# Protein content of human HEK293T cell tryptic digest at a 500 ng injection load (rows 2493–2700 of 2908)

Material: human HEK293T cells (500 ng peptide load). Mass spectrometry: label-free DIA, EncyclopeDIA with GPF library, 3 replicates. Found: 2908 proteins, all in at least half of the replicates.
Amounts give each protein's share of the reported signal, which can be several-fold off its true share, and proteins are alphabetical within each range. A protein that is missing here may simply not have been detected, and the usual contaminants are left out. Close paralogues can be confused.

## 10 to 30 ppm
* ABCD3
* AGRN
* AKAP13
* ALAS1
* ANK1
* ANKRD28
* APBB1
* ARID3A
* ARSB
* ASAP1
* ASB6
* ATF7
* ATP6V1C1
* BAZ1B
* BCR
* BRIX1
* CA8
* CAMSAP2
* CCDC174
* CCDC88A
* CDC7
* CDCA8
* CENPE
* CEP170B
* CEP250
* CEP290
* CHDH
* CKS1B
* COG1
* COG7
* CREBBP
* CUL4A
* CYFIP2
* DGLUCY
* DHRS7B
* DIPK2A
* DNAJA2
* DNTTIP2
* DOCK11
* EARS2
* EBF3
* ECE1
* EDRF1
* EHHADH
* EMC8
* EML2
* ENDOD1
* ENTR1
* EP400
* EPHX2
* EPS8
* ERI1
* FMR1
* FN3KRP
* FNBP4
* FOXK2
* GALNT2
* GATB
* GBE1
* GEN1
* GLB1
* GNG12
* GNL2
* GOLGA5
* GOLIM4
* GPRASP2
* GPRIN1
* GPSM1
* HAUS5
* HLTF
* HYI
* IFT20
* IGSF3
* INPPL1
* INTS2
* INTS5
* INTS7
* INTS9
* ITPR2
* ITPRID2
* KAT8
* KDM1B
* KIF14
* KMT2A
* KRI1
* L3MBTL3
* LANCL2
* LIN7A
* LMAN2
* LMOD1
* LRATD2
* MAGED1
* MAGI3
* MAP7D2
* MAPT
* MCM3AP
* MCRS1
* MCU
* MED23
* MFN2
* MGAT2
* MKLN1
* MRC2
* MTF2
* MTMR3
* MYO1D
* NCAPG2
* NCOA2
* NDE1
* NFX1
* NHERF2
* NHSL1
* NOP16
* NOTCH2
* NPTN
* NR2F1
* NRDE2
* NT5C3B
* NUP42
* NXF1
* ORC2
* OTUD4
* PAPOLG
* PCNT
* PDLIM7
* PHC1
* PHC3
* PHF14
* PJA2
* POLD3
* POLR3B
* PPIP5K2
* PRR12
* PTP4A2
* PWWP3A
* RAB11FIP1
* RABGAP1
* RAPGEF6
* RARS2
* RB1CC1
* RC3H1
* RDH10
* RETSAT
* RNASET2
* RNF213
* RPS6KB1
* SAMM50
* SARS2
* SBF1
* SCAF8
* SCRN2
* SEC11A
* SETD3
* SGPL1
* SHMT1
* SHPRH
* SLC25A12
* SLC25A24
* SLTM
* SMARCAL1
* SMG8
* SNCG
* SNX7
* SPDL1
* SWAP70
* TACC1
* TAF2
* TAF4
* TAF9
* TATDN3
* TBC1D23
* TBCK
* TDRD7
* TGFB1I1
* TMEM120B
* TOM1L2
* TOPBP1
* TOR1AIP2
* TOR2A
* TRAPPC8
* TRIM14
* TRIM56
* TRMT61B
* TRMU
* TRUB1
* TSC1
* TSPYL1
* TTC17
* TTC27
* TUBGCP6
* UIMC1
* UPF2
* USP24
* USP25
* USP30
* USP36
* USP48
* VAMP8
* VARS2
* WDFY1
* WDR62
* XAB2
* XPO4
* YY1AP1
* ZFYVE16
* ZNF281
* ZNF574
* ZNF644